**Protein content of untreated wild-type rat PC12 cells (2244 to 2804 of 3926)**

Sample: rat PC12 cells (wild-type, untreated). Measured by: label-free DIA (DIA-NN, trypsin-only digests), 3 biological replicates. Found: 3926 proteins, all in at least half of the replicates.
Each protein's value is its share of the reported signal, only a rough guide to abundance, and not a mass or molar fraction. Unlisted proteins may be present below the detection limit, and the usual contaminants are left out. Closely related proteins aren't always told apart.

rank,gene,abundance (ppm),seen_in
2244,RT1-Aw2,45,3/3
2245,Nucb2,45,3/3
2246,Sumf1,45,3/3
2247,Dcxr,45,3/3
2248,Card9,45,3/3
2249,Osbpl1a,45,3/3
2250,Bcas3,45,3/3
2251,Anapc5,45,3/3
2252,Tbc1d22a,45,3/3
2253,Srp72,45,3/3
2254,Scoc,45,3/3
2255,Vps50,45,3/3
2256,Drap1,45,3/3
2257,Ntan1,45,3/3
2258,Carnmt1,45,3/3
2259,Nup98,45,3/3
2260,Ado,45,3/3
2261,Armc9,45,3/3
2262,Rab10,45,3/3
2263,Dlgap4,44,3/3
2264,P4ha1,44,3/3
2265,Ppp1r12c,44,3/3
2266,Gtf2b,44,3/3
2267,Commd3,44,3/3
2268,Dffa,44,3/3
2269,Ipo8,44,3/3
2270,Edc3,44,3/3
2271,Wdr45,44,3/3
2272,Sh3gl3,44,3/3
2273,Actr1b,44,3/3
2274,Mix23,44,3/3
2275,Naa30,44,3/3
2276,Kgd4,44,3/3
2277,Ntmt1,44,3/3
2278,Kif2a,44,3/3
2279,Rbm12,44,3/3
2280,Abi2,44,3/3
2281,Clpp,44,3/3
2282,Map3k2,44,3/3
2283,Armt1,44,3/3
2284,Map2k3,44,3/3
2285,Tbc1d13,44,3/3
2286,Trappc8,44,3/3
2287,Kcmf1,44,3/3
2288,Prpf4,43,3/3
2289,Akap13,43,3/3
2290,Glcci1,43,3/3
2291,Thumpd3,43,3/3
2292,Wdr91,43,3/3
2293,Vps37c,43,3/3
2294,Inpp5b,43,3/3
2295,Glud1,43,3/3
2296,Cbx5,43,3/3
2297,Spg21,43,3/3
2298,Rcan3,43,3/3
2299,Eif5b,43,3/3
2300,Pter,43,3/3
2301,Ptgfrn,43,3/3
2302,As3mt,43,3/3
2303,Dpp9,43,3/3
2304,Dcun1d1,43,3/3
2305,Hdac1,43,3/3
2306,Thbs1,43,3/3
2307,Smad2,43,3/3
2308,Ak3,43,3/3
2309,Pcbp4,43,3/3
2310,Rpia,43,3/3
2311,Ppp2r1b,43,3/3
2312,Gne,43,3/3
2313,Ovca2,43,3/3
2314,Rfc5,43,3/3
2315,Mtmr6,43,3/3
2316,Wdr47,43,3/3
2317,Cryz,43,3/3
2318,Prkag2,43,3/3
2319,Bloc1s3,43,3/3
2320,Hsbp1,43,3/3
2321,Dbr1,43,3/3
2322,Nabp2,43,3/3
2323,Nt5dc2,43,3/3
2324,Qrich1,42,3/3
2325,Helz,42,3/3
2326,Smc2,42,3/3
2327,Mrpl12,42,3/3
2328,Ugdh,42,3/3
2329,Tcof1,42,3/3
2330,Ech1,42,3/3
2331,Commd6,42,3/3
2332,Ascc3,42,3/3
2333,Sucla2,42,3/3
2334,Anapc4,42,3/3
2335,Ncdn,42,3/3
2336,Macf1,42,3/3
2337,Snx15,42,3/3
2338,Dxo,42,3/3
2339,Ppp1r21,42,3/3
2340,Itpk1,42,3/3
2341,Srsf11,42,3/3
2342,Bop1,42,3/3
2343,Nhlrc3,42,3/3
2344,Gatd1,42,3/3
2345,Pik3c2a,42,3/3
2346,Mrpl45,42,3/3
2347,Abat,42,3/3
2348,Rnf113a2,42,3/3
2349,Sdf4,42,3/3
2350,Hadhb,42,3/3
2351,Stn1,41,3/3
2352,Nelfcd,41,3/3
2353,Atp5mf,41,3/3
2354,Hectd3,41,3/3
2355,Mthfd2,41,3/3
2356,Oxct1,41,3/3
2357,Ctnnbl1,41,3/3
2358,Arih1,41,3/3
2359,Fdxr,41,3/3
2360,Smndc1,41,3/3
2361,Grk2,41,3/3
2362,Cert1,41,3/3
2363,Srp54,41,3/3
2364,Lsm1,41,3/3
2365,Wdr11,41,3/3
2366,Ctrb1,41,3/3
2367,Bag5,41,3/3
2368,Golph3,41,3/3
2369,Kif13a,41,3/3
2370,Cpt2,41,3/3
2371,Ylpm1,41,3/3
2372,Mcam,41,3/3
2373,Fam91a1,41,3/3
2374,Dhx29,41,3/3
2375,Bicd2,41,3/3
2376,Atg4b,41,3/3
2377,Supt6h,41,3/3
2378,Hap1,40,3/3
2379,Znf148,40,3/3
2380,Ivns1abp,40,3/3
2381,Otub2,40,3/3
2382,Kif3b,40,3/3
2383,Cfap20,40,3/3
2384,Exosc5,40,3/3
2385,Smad4,40,3/3
2386,Atp5if1,40,3/3
2387,Sh3glb1,40,3/3
2388,Sf3a2,40,3/3
2389,Coro1a,40,3/3
2390,Slx9,40,3/3
2391,Rbm10,40,3/3
2392,Aasdhppt,40,3/3
2393,Cstf3,40,3/3
2394,Scaper,40,3/3
2395,Ripk2,40,3/3
2396,Prcc,40,3/3
2397,Trim2,40,3/3
2398,Pde12,40,3/3
2399,Prune2,40,3/3
2400,Rptor,40,3/3
2401,Mtcl3,40,3/3
2402,Cplx2,40,3/3
2403,Eefsec,40,3/3
2404,Qtrt1,40,3/3
2405,Matk,40,3/3
2406,Iws1,40,3/3
2407,Acadl,40,3/3
2408,Ppp4r1,40,3/3
2409,Comp,40,3/3
2410,Cnot1,40,3/3
2411,Crat,40,3/3
2412,Tubal3,40,3/3
2413,Ash2l,40,3/3
2414,Gucy1b1,40,3/3
2415,Scaf8,39,3/3
2416,Clu,39,3/3
2417,Lrpap1,39,3/3
2418,Atp6v0a1,39,3/3
2419,Wasf2,39,3/3
2420,Usp39,39,3/3
2421,Ift27,39,3/3
2422,Tdp1,39,3/3
2423,Igbp1,39,3/3
2424,Asf1b,39,3/3
2425,Ptpn18,39,3/3
2426,Cpne1,39,3/3
2427,Rcn3,39,3/3
2428,Itsn2,39,3/3
2429,Cdr2l,39,3/3
2430,Exoc3,39,3/3
2431,Prxl2b,39,3/3
2432,Prrc2a,39,3/3
2433,Ppil3,39,3/3
2434,Ap3s1,39,3/3
2435,Gcc1,39,3/3
2436,Seh1l,39,3/3
2437,Ppcs,39,3/3
2438,Xrn2,39,3/3
2439,Bag1,39,3/3
2440,Plcd1,39,3/3
2441,Cyb5r4,39,3/3
2442,Dalrd3,39,3/3
2443,Trappc10,38,3/3
2444,Chkb,38,3/3
2445,Mocs2,38,3/3
2446,Exosc10,38,3/3
2447,C19h1orf198,38,3/3
2448,Gse1,38,3/3
2449,Coasy,38,3/3
2450,Stxbp2,38,3/3
2451,Tstd3,38,3/3
2452,Serpinb9,38,3/3
2453,Impa2,38,3/3
2454,Cdc73,38,3/3
2455,Foxk1,38,3/3
2456,Tbc1d17,38,3/3
2457,Polr2h,38,3/3
2458,Rbfox2,38,3/3
2459,Uros,38,3/3
2460,Mycbp2,38,3/3
2461,Nudt16l1,38,3/3
2462,Cdk9,38,3/3
2463,Atxn2l,38,3/3
2464,Ttl,38,3/3
2465,Parva,38,3/3
2466,Kti12,38,3/3
2467,Papss1,38,3/3
2468,Bud23,38,3/3
2469,Sec22b,38,3/3
2470,Pum1,37,3/3
2471,Ptk7,37,3/3
2472,Amdhd2,37,3/3
2473,Irf2bp1,37,3/3
2474,Ago2,37,3/3
2475,Mt2,37,3/3
2476,Pmpcb,37,3/3
2477,Tpd52l1,37,3/3
2478,Kif4a,37,3/3
2479,Arih2,37,3/3
2480,Naa16,37,3/3
2481,Zfand3,37,3/3
2482,Gins3,37,3/3
2483,Csnk1a1,37,3/3
2484,Crtc2,37,3/3
2485,Macrod1,37,3/3
2486,Cryzl1,37,3/3
2487,Mavs,37,3/3
2488,Pmf1,37,3/3
2489,Smyd3,37,3/3
2490,Tmem132e,37,3/3
2491,Lactb2,37,3/3
2492,Pik3r4,37,3/3
2493,Lxn,37,3/3
2494,Dnajc21,37,3/3
2495,Anapc2,37,3/3
2496,Pwwp3b,37,3/3
2497,Sytl4,37,3/3
2498,Crebbp,37,3/3
2499,Hopx,36,3/3
2500,Dnmt1,36,3/3
2501,Fip1l1,36,3/3
2502,Clpx,36,3/3
2503,Elp3,36,3/3
2504,Golga4,36,3/3
2505,Palm,36,3/3
2506,Nubp1,36,3/3
2507,Sdf2l1,36,3/3
2508,Limd2,36,3/3
2509,Trappc2b,36,3/3
2510,Septin10,36,3/3
2511,Dera,36,3/3
2512,Cmpk2,36,3/3
2513,Sapcd2,36,3/3
2514,Stk24,36,3/3
2515,Tdrd7,36,3/3
2516,Gorab,36,3/3
2517,Mrto4,36,3/3
2518,Nup85,36,3/3
2519,Ciao2a,36,3/3
2520,Pycr2,36,3/3
2521,Rogdi,36,3/3
2522,Gsk3a,36,3/3
2523,Ndufv3,36,3/3
2524,Casp3,35,3/3
2525,Atg5,35,3/3
2526,Rpp25,35,3/3
2527,Wdr13,35,3/3
2528,Sephs1,35,3/3
2529,Selenof,35,3/3
2530,Hscb,35,3/3
2531,Mkrn1,35,3/3
2532,Coro2b,35,3/3
2533,Nup153,35,3/3
2534,Parn,35,3/3
2535,Phaf1,35,3/3
2536,Nob1,35,3/3
2537,Pja2,35,3/3
2538,Rock1,35,3/3
2539,Osbpl9,35,3/3
2540,Nexn,35,3/3
2541,Znf830,35,3/3
2542,Cog6,35,3/3
2543,Lgals3,35,3/3
2544,Rab3gap1,35,3/3
2545,Col3a1,35,3/3
2546,Ubr5,35,3/3
2547,Acyp2,35,3/3
2548,Snrpa,35,3/3
2549,Snx18,35,3/3
2550,Prkar2b,35,3/3
2551,Rimoc1,35,3/3
2552,Fahd1,35,3/3
2553,Tubgcp2,35,3/3
2554,Larp7,34,3/3
2555,Khk,34,3/3
2556,Sardh,34,3/3
2557,Cpsf1,34,3/3
2558,Hypk,34,3/3
2559,Synrg,34,3/3
2560,Setd6,34,3/3
2561,Irs2,34,3/3
2562,Ulk1,34,3/3
2563,Zyx,34,3/3
2564,ENSRNOG00000062438,34,3/3
2565,Armc8,34,3/3
2566,Alkbh3,34,3/3
2567,Ranbp10,34,3/3
2568,Tbpl1,34,3/3
2569,Ids,34,3/3
2570,Pole4,34,3/3
2571,Gch1,34,3/3
2572,Wdr45b,34,3/3
2573,Akt1,34,3/3
2574,Anln,34,3/3
2575,Rbm17,34,3/3
2576,Sos1,34,3/3
2577,Fuom,34,3/3
2578,Smchd1,34,3/3
2579,Ppp1r11,34,3/3
2580,Scfd1,34,3/3
2581,Wdr81,34,3/3
2582,Arfgef3,34,3/3
2583,Gid8,34,3/3
2584,Txnip,34,3/3
2585,Meak7,34,3/3
2586,Prkaca,34,3/3
2587,Bcam,33,3/3
2588,Ppif,33,3/3
2589,Rnaseh2b,33,3/3
2590,Nrbp1,33,3/3
2591,Tbc1d9b,33,3/3
2592,Atg7,33,3/3
2593,Ifi35,33,3/3
2594,Nipsnap3a,33,3/3
2595,Mdc1,33,3/3
2596,Kpna4,33,3/3
2597,Sf3b5,33,3/3
2598,Galt,33,3/3
2599,Gatad2a,33,3/3
2600,Neu1,33,3/3
2601,Zfp36l2,33,3/3
2602,Napa,33,3/3
2603,Idua,33,3/3
2604,Pfkfb3,33,3/3
2605,Ltn1,33,3/3
2606,Gpsm1,33,3/3
2607,Dock1,33,3/3
2608,Akap10,33,3/3
2609,Sgip1,33,3/3
2610,Nt5dc1,33,3/3
2611,Mki67,33,3/3
2612,Pdlim7,33,3/3
2613,Dok1,33,3/3
2614,Amacr,33,3/3
2615,Relch,32,3/3
2616,Vps26c,32,3/3
2617,Nosip,32,3/3
2618,Prmt3,32,3/3
2619,Fbxo3,32,3/3
2620,Hspbap1,32,3/3
2621,Cmtr1,32,3/3
2622,Lamp2,32,3/3
2623,Trappc6b,32,3/3
2624,Ptk2b,32,3/3
2625,Ppp1r9b,32,3/3
2626,Polr2c,32,3/3
2627,Stx6,32,3/3
2628,Cstf1,32,3/3
2629,Syne2,32,3/3
2630,Raly,32,3/3
2631,Galm,32,3/3
2632,Prune1,32,3/3
2633,Cog8,32,3/3
2634,Chchd5,32,3/3
2635,Arl8b,32,3/3
2636,Smpd1,32,3/3
2637,Dnajc13,32,3/3
2638,Coa7,32,3/3
2639,Trappc6a,32,3/3
2640,Twf2,32,3/3
2641,Egfr,32,3/3
2642,Pwp1,32,3/3
2643,Rap1a,32,3/3
2644,Rasa1,32,3/3
2645,Cadm4,32,3/3
2646,Dynll1,32,3/3
2647,Dnajb2,31,3/3
2648,Vps18,31,3/3
2649,Gabpa,31,3/3
2650,Hibch,31,3/3
2651,Nfic,31,3/3
2652,Ranbp2,31,3/3
2653,Pelp1,31,3/3
2654,Epb41l1,31,3/3
2655,Rabepk,31,3/3
2656,Casp2,31,3/3
2657,Cst3,31,3/3
2658,Trim36,31,3/3
2659,Rab4b,31,3/3
2660,Knstrn,31,3/3
2661,Numa1,31,3/3
2662,Atrn,31,3/3
2663,Txn2,31,3/3
2664,Arnt2,31,3/3
2665,Scyl2,31,3/3
2666,Ccnd1,31,3/3
2667,Cdkn2d,31,3/3
2668,Exoc4,31,3/3
2669,Swi5,31,3/3
2670,Sys1,31,3/3
2671,Cdkn2aip,31,3/3
2672,Nrcam,31,3/3
2673,Smap1,31,3/3
2674,Fra10ac1,31,3/3
2675,Usp8,31,3/3
2676,Pals2,31,2/3
2677,Pofut2,31,3/3
2678,Ephx2,31,3/3
2679,Pdcd2,31,3/3
2680,Cks2,31,3/3
2681,Sh3rf1,31,3/3
2682,U2surp,31,3/3
2683,Slc3a2,31,3/3
2684,Isy1,31,3/3
2685,Mrgbp,31,3/3
2686,Ift74,31,3/3
2687,Dnajc2,31,3/3
2688,Enoph1,31,3/3
2689,Mrtfb,31,3/3
2690,Ctu2,31,3/3
2691,Dock11,31,3/3
2692,Ndufab1,31,3/3
2693,Cdc23,30,3/3
2694,Armc1,30,3/3
2695,Mre11,30,3/3
2696,Eci2,30,3/3
2697,Bid,30,3/3
2698,Gnpda2,30,3/3
2699,Ppp2r5e,30,3/3
2700,Lrrc58,30,3/3
2701,Eif1ad,30,3/3
2702,Ggact,30,3/3
2703,Ercc6l,30,3/3
2704,Eif4e2,30,3/3
2705,Mad1l1,30,3/3
2706,Txndc9,30,3/3
2707,Atp1a1,30,3/3
2708,Mid1ip1,30,3/3
2709,Dennd5b,30,3/3
2710,Ubl7,30,3/3
2711,Mbd3,30,3/3
2712,Llgl2,30,3/3
2713,Tnr,30,3/3
2714,Egln1,30,3/3
2715,Git1,30,3/3
2716,Mylk,30,3/3
2717,Eef2k,30,3/3
2718,Atp5f1d,30,3/3
2719,Uri1,30,3/3
2720,Nfyb,30,3/3
2721,Cnot2,30,3/3
2722,Atf2,30,3/3
2723,Glrx5,29,3/3
2724,Snf8,29,3/3
2725,Scrib,29,3/3
2726,Apba1,29,3/3
2727,Elp2,29,3/3
2728,Hsdl2,29,3/3
2729,Trmt5,29,3/3
2730,Eif2d,29,3/3
2731,Sarm1,29,3/3
2732,Prpf3,29,3/3
2733,Ttc27,29,3/3
2734,Heatr3,29,3/3
2735,Pomp,29,3/3
2736,Gpalpp1,29,3/3
2737,Pdk3,29,3/3
2738,Commd7,29,3/3
2739,Crlf3,29,3/3
2740,Cnot11,29,3/3
2741,Nelfa,29,3/3
2742,Commd1,29,3/3
2743,Pes1,29,3/3
2744,Gls,29,3/3
2745,Rae1,29,3/3
2746,Cox5b,29,3/3
2747,Sepsecs,29,3/3
2748,Stk38l,29,3/3
2749,Dhx38,29,3/3
2750,Zw10,29,3/3
2751,Msto1,29,3/3
2752,C2h1orf52,29,3/3
2753,Rilpl1,29,3/3
2754,Inpp1,29,3/3
2755,Ppt2,29,3/3
2756,Rab5b,28,3/3
2757,Birc6,28,3/3
2758,Ccdc50,28,3/3
2759,Coa6,28,3/3
2760,Triap1,28,3/3
2761,Cpsf3,28,3/3
2762,Dda1,28,3/3
2763,Mvk,28,3/3
2764,Shcbp1,28,3/3
2765,Dock4,28,3/3
2766,Mrpl40,28,3/3
2767,Dhx36,28,3/3
2768,Gemin4,28,3/3
2769,Mmut,28,3/3
2770,Pecr,28,3/3
2771,Reps2,28,3/3
2772,Rph3a,28,3/3
2773,Pik3r1,28,3/3
2774,Smc4,28,3/3
2775,Cfap418,28,3/3
2776,Trim33,28,3/3
2777,Fnbp1,28,3/3
2778,Lemd3,28,3/3
2779,Hmmr,28,3/3
2780,Gpn1,28,3/3
2781,Ccdc124,28,3/3
2782,Atp5po,28,3/3
2783,Chmp1a,28,3/3
2784,Ppp3cb,28,3/3
2785,Ica1,28,3/3
2786,Carmil1,28,3/3
2787,Nudt9,28,3/3
2788,Srp19,28,3/3
2789,Sf3b6,28,3/3
2790,Tcp11l1,28,3/3
2791,Stk4,28,3/3
2792,Nacc1,28,3/3
2793,Taf15,27,3/3
2794,Hdhd2,27,3/3
2795,Cdk2,27,3/3
2796,Klc4,27,3/3
2797,Anxa8,27,3/3
2798,Zfp330,27,3/3
2799,Gorasp2,27,3/3
2800,Pus1,27,3/3
2801,Ppial4g,27,3/3
2802,Tbc1d22b,27,3/3
2803,Gga3,27,3/3
2804,Aldh2,27,3/3